# MMRN2 (Multimerin 2) in Sus scrofa

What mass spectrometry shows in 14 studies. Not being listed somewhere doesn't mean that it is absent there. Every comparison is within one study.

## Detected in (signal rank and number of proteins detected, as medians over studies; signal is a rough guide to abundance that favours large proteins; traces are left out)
- endometrium; rank 900 of 5100 (1 study)
- lung; rank 1000 of 4600 (1 study)
- glomerulus; rank 640 of 1400 (1 study)
- blood plasma; rank 580 of 1000 (1 study)
- lung lower lobe; rank 1500 of 3200 (1 study)
- fermented sausage (Sus scrofa with Lactococcus lactis); rank 1200 of 1900 (1 study)
- longissimus dorsi muscle; rank 2000 of 5100 (1 study)
- lung upper lobe; rank 1600 of 2900 (1 study)
- lung; rank 2100 of 4200 (2 studies, 1100 to 3200)
- skeletal muscle; rank 2000 of 3000 (1 study)
- heart left ventricle; rank 2200 of 3500 (1 study)
- pancreas; rank 3200 of 6900 (1 study)
- kidney; rank 2300 of 3300 (1 study)
- left ventricle; rank 2900 of 5000 (1 study)
- right atrium; rank 3000 of 5200 (1 study)
- right ventricle; rank 3300 of 5000 (1 study)
- left atrium; rank 3300 of 5200 (1 study)

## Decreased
- 6 months vs 0 months old, large-body Lijiang pigs — longissimus dorsi muscle of large-body Lijiang pigs — 1.9x (n=3)